Title: CHLRE_03g160500v5 (Lysine--tRNA ligase) in Chlamydomonas reinhardtii

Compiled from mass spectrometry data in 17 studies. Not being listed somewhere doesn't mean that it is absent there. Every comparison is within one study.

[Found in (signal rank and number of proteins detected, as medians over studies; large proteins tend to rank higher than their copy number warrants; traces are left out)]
* cultured cells	rank 380 of 2400 (14 studies, middle half 280 to 480)

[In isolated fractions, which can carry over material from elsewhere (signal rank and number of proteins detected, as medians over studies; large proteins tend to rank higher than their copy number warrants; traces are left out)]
* cultured cells, membranes	rank 150 of 1800 (1 study)
* cultured cells, extracellular vesicles	rank 300 of 1400 (1 study)
* cultured cells, thylakoids	rank 640 of 2200 (1 study)